Nrxn3 (Neurexin-3), Rattus norvegicus

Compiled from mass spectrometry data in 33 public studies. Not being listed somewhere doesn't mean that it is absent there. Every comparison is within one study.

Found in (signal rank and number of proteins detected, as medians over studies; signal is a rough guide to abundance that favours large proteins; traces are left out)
  lateral septum: no. 440 of 3800 (1 study)
  cerebrospinal fluid: no. 170 of 480 (1 study)
  medial amygdala: no. 620 of 4500 (1 study)
  medial prefrontal cortex: no. 840 of 4500 (1 study)
  hippocampus: no. 1100 of 4400 (9 studies, middle half 730 to 1300)
  neocortex: no. 1100 of 3300 (1 study)
  frontal cortex: no. 1500 of 5800 (2 studies, 760 to 2200)
  brain: no. 1100 of 3300 (6 studies, 1100 to 1500)
  cerebral cortex: no. 1300 of 3900 (1 study)
  nucleus accumbens: no. 1600 of 5900 (2 studies, 810 to 2500)
  cerebellum molecular layer: no. 1900 of 5100 (1 study)
  spinal cord: no. 2300 of 6200 (3 studies, 1400 to 3600)
  cerebellar white matter: no. 2200 of 4900 (1 study)
  cortical neurons: no. 2300 of 4700 (1 study)

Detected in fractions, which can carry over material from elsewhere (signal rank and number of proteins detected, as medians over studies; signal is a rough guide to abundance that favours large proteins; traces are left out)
  cortical neurons, cell surface: no. 110 of 830 (1 study)
  frontal cortex, synaptosomes: no. 500 of 6700 (1 study)
  kidney, mitochondria: no. 210 of 810 (1 study)
  hippocampus, synaptoneurosomes: no. 560 of 3800 (1 study)
  hippocampus, synaptosomes: no. 610 of 2100 (1 study)
  striatum, membranes: no. 690 of 2400 (1 study)
  brain, synaptic vesicles: no. 900 of 3200 (1 study)